Title: Mus musculus Fbxw10 (F-box/WD repeat-containing protein 10)

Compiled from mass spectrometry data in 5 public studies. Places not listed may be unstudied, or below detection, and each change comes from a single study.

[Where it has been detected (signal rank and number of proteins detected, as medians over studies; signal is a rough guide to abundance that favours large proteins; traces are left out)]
tendon; rank 1700 of 3600 (1 study)
muscle-tendon junction; rank 1900 of 3400 (1 study)
frontal cortex; rank 2700 of 4200 (1 study)

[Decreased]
mouse embryonic fibroblasts and early iPSC colonies during reprogramming with Yamanaka factors | CYLD-deficient vs wild-type, day 3 of reprogramming | quantified only in WT day 3 (n=3)
macrophages differentiated in culture from mouse Hoxb8 progenitors with M-CSF | poly(I:C) (10 µg/ml, 24 h) vs untrained | 4.8-fold (n=4)

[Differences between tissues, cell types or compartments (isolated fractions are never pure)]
Mus musculus | GFP-positive interneurons vs GFP-negative cells, both from sham mice | 2.2-fold higher (n=6)